Arabidopsis thaliana Myrosinase 5 (TGG5)

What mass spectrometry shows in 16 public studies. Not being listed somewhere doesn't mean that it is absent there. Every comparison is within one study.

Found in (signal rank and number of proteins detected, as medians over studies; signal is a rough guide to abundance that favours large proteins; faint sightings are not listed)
  root | rank 880 of 4800 (7 studies, 49 to 1800)
  seedling | rank 1600 of 5400 (7 studies, 920 to 3400)
  shoot | rank 2500 of 6100 (2 studies, 1100 to 3900)
  whole plant | rank 2400 of 4800 (2 studies, 2000 to 2900)

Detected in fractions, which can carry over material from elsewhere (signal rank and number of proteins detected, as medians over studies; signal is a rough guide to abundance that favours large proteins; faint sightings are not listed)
  root, plasma membrane | rank 890 of 4800 (1 study)

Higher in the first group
  Arabidopsis thaliana plants | carbon starvation vs control with carbon, in atg8 nine-gene mutant | 1.8× (n=4)

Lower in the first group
  whole Arabidopsis thaliana plants | var1-1 mutant vs wild type, under cold stress at 12 °C | quantified only in WT cold (n=3)